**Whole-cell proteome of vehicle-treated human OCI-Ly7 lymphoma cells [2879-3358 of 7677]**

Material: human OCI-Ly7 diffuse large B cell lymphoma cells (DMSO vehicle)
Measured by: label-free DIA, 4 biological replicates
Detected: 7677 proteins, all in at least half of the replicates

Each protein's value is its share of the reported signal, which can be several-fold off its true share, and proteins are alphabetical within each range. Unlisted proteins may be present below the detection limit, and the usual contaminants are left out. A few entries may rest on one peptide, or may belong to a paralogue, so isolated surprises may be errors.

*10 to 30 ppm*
Gene	Description
ABCB8/ABCB10/TAP2	Mitochondrial potassium channel ATP-binding subunit
ACAP1	Arf-GAP with coiled-coil, ANK repeat and PH domain-containing protein 1
ACSF2	Medium-chain acyl-CoA ligase ACSF2, mitochondrial
ACTR8	Actin-related protein 8
ADD1	Alpha-adducin
ADISSP	Adipose-secreted signaling protein
ADO	2-aminoethanethiol dioxygenase
AGK	Acylglycerol kinase, mitochondrial
AK3	GTP:AMP phosphotransferase AK3, mitochondrial
AKNA	Microtubule organization protein AKNA
ALG13	UDP-N-acetylglucosamine transferase subunit ALG13
ALG5	Dolichyl-phosphate beta-glucosyltransferase
ALG8	Dolichyl pyrophosphate Glc1Man9GlcNAc2 alpha-1,3-glucosyltransferase
ANKHD1	Ankyrin repeat and KH domain-containing protein 1
ANKRD28	Serine/threonine-protein phosphatase 6 regulatory ankyrin repeat subunit A
ANKRD44	Serine/threonine-protein phosphatase 6 regulatory ankyrin repeat subunit B
ANKZF1	tRNA endonuclease ANKZF1
APBB2	Amyloid beta precursor protein binding family B member 2
ARFGEF1	Brefeldin A-inhibited guanine nucleotide-exchange protein 1
ARFIP1	Arfaptin-1
ARHGAP30	Rho GTPase-activating protein 30
ARHGAP35	Rho GTPase-activating protein 35
ARHGEF7	Rho guanine nucleotide exchange factor 7
ARID1A	AT-rich interactive domain-containing protein 1A
ARIH2	E3 ubiquitin-protein ligase ARIH2
ARL1	ADP-ribosylation factor-like protein 1
ARL2	ADP-ribosylation factor-like protein 2
ASMTL	Probable bifunctional dTTP/UTP pyrophosphatase/methyltransferase protein
ASPM	Abnormal spindle-like microcephaly-associated protein
ASPSCR1	Tether containing UBX domain for GLUT4
ATG5	Autophagy protein 5
ATL3	Atlastin-3
ATP2B1	Plasma membrane calcium-transporting ATPase 1
ATP2C1	Calcium-transporting ATPase type 2C member 1
ATP6V0A2	V-type proton ATPase 116 kDa subunit a 2
BAG1	BAG family molecular chaperone regulator 1
BAG5	BAG family molecular chaperone regulator 5
BASP1	Brain acid soluble protein 1
BAZ1A	Bromodomain adjacent to zinc finger domain protein 1A
BCAT2	Branched-chain-amino-acid aminotransferase, mitochondrial
BECN1	Beclin-1
BIRC6	Dual E2 ubiquitin-conjugating enzyme/E3 ubiquitin-protein ligase BIRC6
BLOC1S3	Biogenesis of lysosome-related organelles complex 1 subunit 3
BORCS6	BLOC-1-related complex subunit 6
BRD2	Bromodomain-containing protein 2
BUB1B	Mitotic checkpoint serine/threonine-protein kinase BUB1 beta
C17orf75	Protein Njmu-R1
C19orf53	Leydig cell tumor 10 kDa protein homolog
C2orf49	Ashwin
C7orf25	UPF0415 protein C7orf25
C9orf40	Uncharacterized protein C9orf40
CARS2	Probable cysteine--tRNA ligase, mitochondrial
CASP2	Caspase-2
CCDC88B	Coiled-coil domain-containing protein 88B
CDC27	Cell division cycle protein 27 homolog
CDCA2	Cell division cycle-associated protein 2
CDK2	Cyclin-dependent kinase 2
CELF2	CUGBP Elav-like family member 2
CEP250	Centrosome-associated protein CEP250
CGGBP1	CGG triplet repeat-binding protein 1
CHMP6	Charged multivesicular body protein 6
CHP1	Calcineurin B homologous protein 1
CKS1B	Cyclin-dependent kinases regulatory subunit 1
CKS2	Cyclin-dependent kinases regulatory subunit 2
CLASRP	CLK4-associating serine/arginine rich protein
CMSS1	Protein CMSS1
CNOT11	CCR4-NOT transcription complex subunit 11
CNOT2	CCR4-NOT transcription complex subunit 2
CNOT9	CCR4-NOT transcription complex subunit 9
COASY	Bifunctional coenzyme A synthase
COG2	Conserved oligomeric Golgi complex subunit 2
COG4	Conserved oligomeric Golgi complex subunit 4
COG5	Conserved oligomeric Golgi complex subunit 5
COQ9	Ubiquinone biosynthesis protein COQ9, mitochondrial
COX7A2L	Cytochrome c oxidase subunit 7A2-like, mitochondrial
COX7B	Cytochrome c oxidase subunit 7B, mitochondrial
CPT1A	Carnitine O-palmitoyltransferase 1, liver isoform
CPT2	Carnitine O-palmitoyltransferase 2, mitochondrial
CRBN	Protein cereblon
CRNKL1	Crooked neck-like protein 1
CUL4A	Cullin-4A
CUL5	Cullin-5
CYB561A3	Lysosomal membrane ascorbate-dependent ferrireductase CYB561A3
CYB5R1	NADH-cytochrome b5 reductase 1
CYBA	Cytochrome b-245 light chain
DBR1	Lariat debranching enzyme
DCAF7	DDB1- and CUL4-associated factor 7
DCAKD	Dephospho-CoA kinase domain-containing protein
DDX50	ATP-dependent RNA helicase DDX50
DEF6	Differentially expressed in FDCP 6 homolog
DIAPH3	Protein diaphanous homolog 3
DIS3L2	DIS3-like exonuclease 2
DNA2	DNA replication ATP-dependent helicase/nuclease DNA2
DNAAF10	Dynein axonemal assembly factor 10
DNAJB2	DnaJ homolog subfamily B member 2
DNAJC5	DnaJ homolog subfamily C member 5
DOCK10	Dedicator of cytokinesis protein 10
DPAGT1	UDP-N-acetylglucosamine--dolichyl-phosphate N-acetylglucosaminephosphotransferase
DPM3	Dolichol-phosphate mannosyltransferase subunit 3
DYM	Dymeclin
DYNLRB1	Dynein light chain roadblock-type 1
EARS2	Nondiscriminating glutamyl-tRNA synthetase EARS2, mitochondrial
EDRF1	Erythroid differentiation-related factor 1
EEFSEC	Selenocysteine-specific elongation factor
EHMT2	Histone-lysine N-methyltransferase EHMT2
EIPR1	EARP and GARP complex-interacting protein 1
ELL	RNA polymerase II elongation factor ELL
ELL3	RNA polymerase II elongation factor ELL3
ELOA	Elongin-A
ELP1	Elongator complex protein 1
ELP4	Elongator complex protein 4
ELP6	Elongator complex protein 6
EMC3	ER membrane protein complex subunit 3
ENO3	Beta-enolase
EP300	Histone acetyltransferase p300
EPM2AIP1	EPM2A-interacting protein 1
EPS15L1	Epidermal growth factor receptor substrate 15-like 1
ERC1	ELKS/Rab6-interacting/CAST family member 1
ERLIN1	Erlin-1
ESS2	Splicing factor ESS-2 homolog
EXOC6	Exocyst complex component 6
EXOC8	Exocyst complex component 8
EXOSC1	Exosome complex component CSL4
EXOSC2	Exosome complex component RRP4
EXOSC3	Exosome complex component RRP40
EXOSC5	Exosome complex component RRP46
EXOSC8	Exosome complex component RRP43
EXOSC9	Exosome complex component RRP45
FADD	FAS-associated death domain protein
FAM111B	Serine protease FAM111B
FAM241A	Uncharacterized protein FAM241A
FAM32A	Protein FAM32A
FAM98B	Protein FAM98B
FASTKD1	FAST kinase domain-containing protein 1, mitochondrial
FCHO1	F-BAR domain only protein 1
FDXR	NADPH:adrenodoxin oxidoreductase, mitochondrial
FLOT1	Flotillin-1
FMC1	Protein FMC1 homolog
FNTB	Protein farnesyltransferase subunit beta
FSAF1	40S small subunit processome assembly factor 1
FTH1	Ferritin heavy chain
FUT8	Alpha-(1,6)-fucosyltransferase
GAPVD1	GTPase-activating protein and VPS9 domain-containing protein 1
GATB	Glutamyl-tRNA(Gln) amidotransferase subunit B, mitochondrial
GEMIN2	Gem-associated protein 2
GET4	Golgi to ER traffic protein 4 homolog
GIPC1	PDZ domain-containing protein GIPC1
GLA	Alpha-galactosidase A
GLMN	Glomulin
GLRX	Glutaredoxin-1
GMNN	Geminin
GMPR2	GMP reductase 2
GNG5	Guanine nucleotide-binding protein G(I)/G(S)/G(O) subunit gamma-5
GNL1	Guanine nucleotide-binding protein-like 1
GNPNAT1	Glucosamine 6-phosphate N-acetyltransferase
GOLPH3L	Golgi phosphoprotein 3-like
GOSR1	Golgi SNAP receptor complex member 1
GPD1L	Glycerol-3-phosphate dehydrogenase 1-like protein
GPX1	Glutathione peroxidase 1
GSK3B	Glycogen synthase kinase-3 beta
GTF3C1	General transcription factor 3C polypeptide 1
GTF3C2	General transcription factor 3C polypeptide 2
GTF3C3	General transcription factor 3C polypeptide 3
GTPBP1	GTP-binding protein 1
GTPBP3	5-taurinomethyluridine-[tRNA] synthase subunit GTPB3, mitochondrial
GUK1	Guanylate kinase
HACD2	Very-long-chain (3R)-3-hydroxyacyl-CoA dehydratase 2
HAX1	HCLS1-associated protein X-1
HDAC7	Histone deacetylase 7
HDDC3	Guanosine-3',5'-bis(diphosphate) 3'-pyrophosphohydrolase MESH1
HELZ	Probable helicase with zinc finger domain
HGH1	Protein HGH1 homolog
HINT3	Adenosine 5'-monophosphoramidase HINT3
HIP1	Huntingtin-interacting protein 1
HIP1R	Huntingtin-interacting protein 1-related protein
HLA-E/HLA-B	HLA class I histocompatibility antigen, alpha chain E
HLTF	Helicase-like transcription factor
HMG20A	High mobility group protein 20A
HMGCL/HMGCLL1	Hydroxymethylglutaryl-CoA lyase, mitochondrial
HSDL2	Hydroxysteroid dehydrogenase-like protein 2
HSH2D	Hematopoietic SH2 domain-containing protein
HSP90AA4P	Putative heat shock protein HSP 90-alpha A4
HSPA13	Heat shock 70 kDa protein 13
INPP5B	Type II inositol 1,4,5-trisphosphate 5-phosphatase
INTS1	Integrator complex subunit 1
INTS11	Integrator complex subunit 11
INTS13	Integrator complex subunit 13
INTS3	Integrator complex subunit 3
INTS7	Integrator complex subunit 7
IPO8	Importin-8
IRF2	Interferon regulatory factor 2
IRF8	Interferon regulatory factor 8
IRGQ	Immunity-related GTPase family Q protein
ISOC2	Isochorismatase domain-containing protein 2
ISY1	Pre-mRNA-splicing factor ISY1 homolog
ITCH	E3 ubiquitin-protein ligase Itchy homolog
ITGB7	Integrin beta-7
KANK2	KN motif and ankyrin repeat domain-containing protein 2
KANSL3	KAT8 regulatory NSL complex subunit 3
KCTD10	BTB/POZ domain-containing adapter for CUL3-mediated RhoA degradation protein 3
KDM2A	Lysine-specific demethylase 2A
KEAP1	Kelch-like ECH-associated protein 1
KHDC4	KH homology domain-containing protein 4
KIAA1143	Uncharacterized protein KIAA1143
KIAA2013	Uncharacterized protein KIAA2013
KIF1B/KIF1C/KIF1A	Kinesin-like protein KIF1B
KIF20B	Kinesin-like protein KIF20B
KLC2/KLC1	Kinesin light chain 2
KLHL6	Kelch-like protein 6
KMT2D	Histone-lysine N-methyltransferase 2D
L3MBTL2	Lethal(3)malignant brain tumor-like protein 2
LAMTOR3	Ragulator complex protein LAMTOR3
LAMTOR5	Ragulator complex protein LAMTOR5
LEF1/TCF7L2/TCF7	Lymphoid enhancer-binding factor 1
LETM1	Mitochondrial proton/calcium exchanger protein
LIAS	Lipoyl synthase, mitochondrial
LIG3	DNA ligase 3
LMNA	Prelamin-A/C
LRIG1	Leucine-rich repeats and immunoglobulin-like domains protein 1
LRSAM1	E3 ubiquitin-protein ligase LRSAM1
LTV1	Protein LTV1 homolog
LXN	Latexin
MAN2B1	Lysosomal alpha-mannosidase
MAP1S	Microtubule-associated protein 1S
MAP2K3	Dual specificity mitogen-activated protein kinase kinase 3
MAP7D3	MAP7 domain-containing protein 3
MAU2	MAU2 chromatid cohesion factor homolog
MDC1	Mediator of DNA damage checkpoint protein 1
MDP1	Magnesium-dependent phosphatase 1
MED15	Mediator of RNA polymerase II transcription subunit 15
MED4	Mediator of RNA polymerase II transcription subunit 4
METTL1	tRNA (guanine-N(7)-)-methyltransferase
METTL16	RNA N(6)-adenosine-methyltransferase METTL16
METTL9	Protein-L-histidine N-pros-methyltransferase
MFF	Mitochondrial fission factor
MFHAS1	Malignant fibrous histiocytoma-amplified sequence 1
MFN1	Mitofusin-1
MIA2	Melanoma inhibitory activity protein 2
MIEF1	Mitochondrial dynamics protein MIEF1
MIEN1	Migration and invasion enhancer 1
MIS18BP1	Mis18-binding protein 1
MLLT11	Protein AF1q
MLYCD	Malonyl-CoA decarboxylase, mitochondrial
MMTAG2	Multiple myeloma tumor-associated protein 2
MMUT	Methylmalonyl-CoA mutase, mitochondrial
MOGS	Mannosyl-oligosaccharide glucosidase
MORC2	ATPase MORC2
MPC1	Mitochondrial pyruvate carrier 1
MPZL1	Myelin protein zero-like protein 1
MRPL40	Large ribosomal subunit protein mL40
MRPL41	Large ribosomal subunit protein mL41
MRPL49	Large ribosomal subunit protein mL49
MRPL50	Large ribosomal subunit protein mL50
MRPL53	Large ribosomal subunit protein mL53
MRPL55	Large ribosomal subunit protein mL55
MRPL57	Large ribosomal subunit protein mL63
MRPL58	Large ribosomal subunit protein mL62
MRPS12	Small ribosomal subunit protein uS12m
MRPS15	Small ribosomal subunit protein uS15m
MRPS23	Small ribosomal subunit protein mS23
MRPS24	Small ribosomal subunit protein uS3m
MSH5	MutS protein homolog 5
MTF2	Metal-response element-binding transcription factor 2
MTOR	Serine/threonine-protein kinase mTOR
MTX2	Metaxin-2
MYH14	Myosin-14
MYO9B	Unconventional myosin-IXb
NAPG	Gamma-soluble NSF attachment protein
NBN	Nibrin
NCAPH2	Condensin-2 complex subunit H2
NCKIPSD	NCK-interacting protein with SH3 domain
NCSTN	Nicastrin
NDUFA3	NADH dehydrogenase [ubiquinone] 1 alpha subcomplex subunit 3
NDUFA7	NADH dehydrogenase [ubiquinone] 1 alpha subcomplex subunit 7
NDUFB6	NADH dehydrogenase [ubiquinone] 1 beta subcomplex subunit 6
NFATC2	Nuclear factor of activated T-cells, cytoplasmic 2
NHLRC2	NHL repeat-containing protein 2
NIN	Ninein
NIPSNAP2	Protein NipSnap homolog 2
NIT1	Deaminated glutathione amidase
NPC2	NPC intracellular cholesterol transporter 2
NPLOC4	Nuclear protein localization protein 4 homolog
NRBP1	Nuclear receptor-binding protein
NSMCE3	Non-structural maintenance of chromosomes element 3 homolog
NTPCR	Cancer-related nucleoside-triphosphatase
NUB1	NEDD8 ultimate buster 1
NUDT11	Diphosphoinositol polyphosphate phosphohydrolase 3-beta
NUDT15	Nucleotide triphosphate diphosphatase NUDT15
NUDT2	Bis(5'-nucleosyl)-tetraphosphatase [asymmetrical]
NUDT9	ADP-ribose pyrophosphatase, mitochondrial
OAS1	2'-5'-oligoadenylate synthase 1
ODF2	Outer dense fiber protein 2
OGA	Protein O-GlcNAcase
OGFOD1	Prolyl 3-hydroxylase OGFOD1
ORC5	Origin recognition complex subunit 5
ORC6	Origin recognition complex subunit 6
OSBPL9	Oxysterol-binding protein-related protein 9
OSTC	Oligosaccharyltransferase complex subunit OSTC
PARP2	Poly [ADP-ribose] polymerase 2
PASK	PAS domain-containing serine/threonine-protein kinase
PAX5/PAX2	Paired box protein Pax-5
PAXBP1	PAX3- and PAX7-binding protein 1
PCID2	PCI domain-containing protein 2
PCYT1A	Choline-phosphate cytidylyltransferase A
PDCD2L	Programmed cell death protein 2-like
PDLIM7	PDZ and LIM domain protein 7
PER3	Period circadian protein homolog 3
PEX14	Peroxisomal membrane protein PEX14
PEX16	Peroxisomal membrane protein PEX16
PFKFB2	6-phosphofructo-2-kinase/fructose-2,6-bisphosphatase 2
PGRMC2	Membrane-associated progesterone receptor component 2
PHF8	Histone lysine demethylase PHF8
PHIP	PH-interacting protein
PIH1D1	PIH1 domain-containing protein 1
PIK3AP1	Phosphoinositide 3-kinase adapter protein 1
PIK3R4	Phosphoinositide 3-kinase regulatory subunit 4
PJA2	E3 ubiquitin-protein ligase Praja-2
PKN1	Serine/threonine-protein kinase N1
PMM2	Phosphomannomutase 2
PNPO	Pyridoxine-5'-phosphate oxidase
POLA1	DNA polymerase alpha catalytic subunit
POLR1G	DNA-directed RNA polymerase I subunit RPA34
POLR2I	DNA-directed RNA polymerase II subunit RPB9
POLR3E	DNA-directed RNA polymerase III subunit RPC5
POU2F1/POU2F2/POU2F3	POU domain, class 2, transcription factor 1
PPCS	Phosphopantothenate--cysteine ligase
PPIL2	RING-type E3 ubiquitin-protein ligase PPIL2
PPIL4	Peptidyl-prolyl cis-trans isomerase-like 4
PPIP5K2/PPIP5K1	Inositol hexakisphosphate and diphosphoinositol-pentakisphosphate kinase 2
PPM1B	Protein phosphatase 1B
PPP1R12A	Protein phosphatase 1 regulatory subunit 12A
PPP3CA/PPP3CB	Protein phosphatase 3 catalytic subunit alpha
PPP3CC	Serine/threonine-protein phosphatase 2B catalytic subunit gamma isoform
PPP4R2	Serine/threonine-protein phosphatase 4 regulatory subunit 2
PRAF2	PRA1 family protein 2
PRC1	Protein regulator of cytokinesis 1
PRCP	Lysosomal Pro-X carboxypeptidase
PRDM10	PR domain zinc finger protein 10
PRKAA1/PRKAA2	5'-AMP-activated protein kinase catalytic subunit alpha-1
PRKAG1	5'-AMP-activated protein kinase subunit gamma-1
PRKAR1A	cAMP-dependent protein kinase type I-alpha regulatory subunit
PRPSAP1	Phosphoribosyl pyrophosphate synthase-associated protein 1
PSAP	Prosaposin
PSMD5	26S proteasome non-ATPase regulatory subunit 5
PTBP2	Polypyrimidine tract-binding protein 2
PYHIN1	Pyrin and HIN domain-containing protein 1
RACGAP1	Rac GTPase-activating protein 1
RAF1	RAF proto-oncogene serine/threonine-protein kinase
RALBP1	RalA-binding protein 1
RAPGEF1	Rap guanine nucleotide exchange factor 1
RBIS	Ribosomal biogenesis factor
RBM10	RNA-binding protein 10
RBM33	RNA-binding protein 33
RBM41	RNA-binding protein 41
RBX1	E3 ubiquitin-protein ligase RBX1
RCL1	RNA 3'-terminal phosphate cyclase-like protein
RDH13	Retinol dehydrogenase 13
RDX	Radixin
RECQL5	ATP-dependent DNA helicase Q5
RETREG3	Reticulophagy regulator 3
RGS10	Regulator of G-protein signaling 10
RIDA	2-iminobutanoate/2-iminopropanoate deaminase
RIF1	Telomere-associated protein RIF1
RMC1	Regulator of MON1-CCZ1 complex
RMI2	RecQ-mediated genome instability protein 2
RNF113A	E3 ubiquitin-protein ligase RNF113A
RPP25L	Ribonuclease P protein subunit p25-like protein
RPS27L	Ribosomal protein eS27-like
RRP7A	Ribosomal RNA-processing protein 7 homolog A
RSBN1L	Lysine-specific demethylase RSBN1L
SAP30	Histone deacetylase complex subunit SAP30
SCARB1	Scavenger receptor class B member 1
SDE2	Splicing regulator SDE2
SEPHS1	Selenide, water dikinase 1
SF3B5	Splicing factor 3B subunit 5
SHC1	SHC-transforming protein 1
SHPK	Sedoheptulokinase
SLC25A14	Brain mitochondrial carrier protein 1
SLC25A20	Mitochondrial carnitine/acylcarnitine carrier protein
SLC25A40	Mitochondrial glutathione transporter SLC25A40
SLC35B1	Solute carrier family 35 member B1
SLC35F6	Solute carrier family 35 member F6
SLC38A1	Sodium-coupled neutral amino acid symporter 1
SLC44A1	Choline transporter-like protein 1
SLC44A2	Choline transporter-like protein 2
SLC4A1AP	Kanadaptin
SMAD2	Mothers against decapentaplegic homolog 2
SMARCD1	SWI/SNF-related matrix-associated actin-dependent regulator of chromatin subfamily D member 1
SMCHD1	Structural maintenance of chromosomes flexible hinge domain-containing protein 1
SPAG7	Sperm-associated antigen 7
SPINT2	Kunitz-type protease inhibitor 2
SQLE	Squalene monooxygenase
SRP19	Signal recognition particle 19 kDa protein
SSBP2	Single-stranded DNA-binding protein 2
ST14	Suppressor of tumorigenicity 14 protein
STARD7	StAR-related lipid transfer protein 7, mitochondrial
STAT5B/STAT5A	Signal transducer and activator of transcription 5B
STEEP1	STING ER exit protein
STIM1	Stromal interaction molecule 1
STK38	Serine/threonine-protein kinase 38
STRN/STRN3/STRN4	Striatin
STXBP1	Syntaxin-binding protein 1
SUB1	Activated RNA polymerase II transcriptional coactivator p15
SUMF2	Inactive C-alpha-formylglycine-generating enzyme 2
SUN2	SUN domain-containing protein 2
SUPV3L1	ATP-dependent RNA helicase SUPV3L1, mitochondrial
SURF6	Surfeit locus protein 6
SUZ12	Polycomb protein SUZ12
SYNRG	Synergin gamma
TAOK3/TAOK1	Serine/threonine-protein kinase TAO3
TAX1BP1	Tax1-binding protein 1
TBC1D13	TBC1 domain family member 13
TBC1D4	TBC1 domain family member 4
TELO2	Telomere length regulation protein TEL2 homolog
TEX264	Testis-expressed protein 264
TFAP4	Transcription factor AP-4
THOC5	THO complex subunit 5
TIMELESS	Protein timeless homolog
TIMM13	Mitochondrial import inner membrane translocase subunit Tim13
TIMM17A	Mitochondrial import inner membrane translocase subunit Tim17-A
TLE5	TLE family member 5
TMEM230	Transmembrane protein 230
TMEM9/TMEM9B	Proton-transporting V-type ATPase complex assembly regulator TMEM9
TMT1A	Thiol S-methyltransferase TMT1A
TNPO2	Transportin-2
TNRC6B	Trinucleotide repeat-containing gene 6B protein
TOE1	Target of EGR1 protein 1
TOMM20	Mitochondrial import receptor subunit TOM20 homolog
TPMT	Thiopurine S-methyltransferase
TPRKB	EKC/KEOPS complex subunit TPRKB
TRAF2	TNF receptor-associated factor 2
TRANK1	TPR and ankyrin repeat-containing protein 1
TRAPPC1	Trafficking protein particle complex subunit 1
TRMT1	tRNA (guanine(26)-N(2))-dimethyltransferase
TRMT10A	tRNA methyltransferase 10 homolog A
TRMT1L	tRNA (guanine(27)-N(2))-dimethyltransferase
TRMT2A	tRNA (uracil-5-)-methyltransferase homolog A
TRNAU1AP	tRNA selenocysteine 1-associated protein 1
TUBGCP4	Gamma-tubulin complex component 4
TXNRD2	Thioredoxin reductase 2, mitochondrial
UBE2C	Ubiquitin-conjugating enzyme E2 C
UBE2E2/UBE2E3/UBE2E1	Ubiquitin-conjugating enzyme E2 E2
UBE2H	Ubiquitin-conjugating enzyme E2 H
UIMC1	BRCA1-A complex subunit RAP80
UNK	RING finger protein unkempt homolog
URB1	Nucleolar pre-ribosomal-associated protein 1
URB2	Unhealthy ribosome biogenesis protein 2 homolog
USP1	Ubiquitin carboxyl-terminal hydrolase 1
USP15	Ubiquitin carboxyl-terminal hydrolase 15
USP22	Ubiquitin carboxyl-terminal hydrolase 22
USP36	Ubiquitin carboxyl-terminal hydrolase 36
USP47	Ubiquitin carboxyl-terminal hydrolase 47
USP48	Ubiquitin carboxyl-terminal hydrolase 48
VIM	Vimentin
VIRMA	Protein virilizer homolog
VKORC1L1	Vitamin K epoxide reductase complex subunit 1-like protein 1
VPS11	Vacuolar protein sorting-associated protein 11 homolog
VPS13C	Intermembrane lipid transfer protein VPS13C
VPS25	Vacuolar protein-sorting-associated protein 25
VPS33A	Vacuolar protein sorting-associated protein 33A
VPS41	Vacuolar protein sorting-associated protein 41 homolog
VPS53	Vacuolar protein sorting-associated protein 53 homolog
VWA8	von Willebrand factor A domain-containing protein 8
WAPL	Wings apart-like protein homolog
WASF1	Actin-binding protein WASF1
WDR46	WD repeat-containing protein 46
WDTC1	WD and tetratricopeptide repeats protein 1
WIZ	Protein Wiz
XPNPEP3	Xaa-Pro aminopeptidase 3
YJU2	Splicing factor YJU2
ZBTB8OS	Protein archease
ZC3HC1	Zinc finger C3HC-type protein 1
ZCCHC8	Zinc finger CCHC domain-containing protein 8
ZFYVE16	Zinc finger FYVE domain-containing protein 16
ZHX2	Zinc fingers and homeoboxes protein 2
ZMPSTE24	CAAX prenyl protease 1 homolog
ZMYM4	Zinc finger MYM-type protein 4
ZNF24	Zinc finger protein 24
ZNF384	Zinc finger protein 384
ZNF579	Zinc finger protein 579